**Nlrc3 (Protein NLRC3), Mus musculus**

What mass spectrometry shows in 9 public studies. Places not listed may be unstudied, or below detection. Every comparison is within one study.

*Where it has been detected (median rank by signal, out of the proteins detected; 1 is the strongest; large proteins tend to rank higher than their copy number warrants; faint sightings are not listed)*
- naive CD8+ T cells [rank 1600 of 4300 (1 study)]
- T cells [rank 2000 of 6100 (1 study)]
- T-cell blasts [rank 2400 of 4100 (1 study)]
- naive CD4+ T cells [rank 2900 of 4500 (1 study)]
- femur [rank 3500 of 6200 (1 study)]
- forearm bone [rank 3500 of 6400 (1 study)]
- lung adenocarcinoma cells [rank 3600 of 5500 (1 study)]
- hippocampus [rank 4100 of 6700 (1 study)]

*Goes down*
- CD3/CD28 activation for 24 h vs non-stimulated, empty vector — primary CD4+ T cells from mice transduced with an empty vector — quantified only in Control unstimulated (n=4)
- CD3/CD28 activation for 48 h vs non-stimulated, empty vector — primary CD4+ T cells from mice transduced with an empty vector — quantified only in Control unstimulated (n=4)
- CD3/CD28 stimulation for 48 h vs not stimulated, Foxk1 knockout — CD8+ T cells from wild-type mice — quantified only in KO unstimulated (n=4)

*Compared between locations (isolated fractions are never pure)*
- TIS vs parental cell lysate — Mus musculus T-cell blasts — quantified only in CD4 TIS (n=3)
- CD8+ vs CD4+ T-cell blast lysate — Mus musculus T-cell blasts — quantified only in CD8 T cells (n=3)